# C6THB9 (Uncharacterized protein), Glycine max

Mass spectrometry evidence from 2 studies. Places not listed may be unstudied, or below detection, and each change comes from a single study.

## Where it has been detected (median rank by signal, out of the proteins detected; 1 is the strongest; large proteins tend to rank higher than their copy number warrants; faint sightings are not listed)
- radicle: no. 530 of 3100 (1 study)
- root: no. 1300 of 5500 (1 study)

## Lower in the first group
- flooding (2 days) vs non-flooded, in wild type, in roots including hypocotyl of 4-day-old soybean seedlings, cultivar Enrei: 1.6-fold (n=3)